Human herpesvirus 1 Tegument protein UL55 (UL55)

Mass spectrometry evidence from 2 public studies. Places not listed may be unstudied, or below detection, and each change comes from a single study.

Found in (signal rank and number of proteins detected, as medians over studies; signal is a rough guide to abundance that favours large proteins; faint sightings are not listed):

- mature monocyte-derived dendritic cells (Homo sapiens with human herpesvirus 2) [no. 2300 of 3800 (1 study)]
- monocyte-derived mature dendritic cells (Homo sapiens with Human alphaherpesvirus 2) [no. 2500 of 3900 (1 study)]
- iPSC-derived neurons (Homo sapiens with Human alphaherpesvirus 1) [no. 5200 of 8400 (1 study)]

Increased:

- monocyte-derived mature dendritic cells generated in culture from human blood; HSV-2 infection (16 h) vs mock infection: quantified only in HSV-2 16 h (n=3)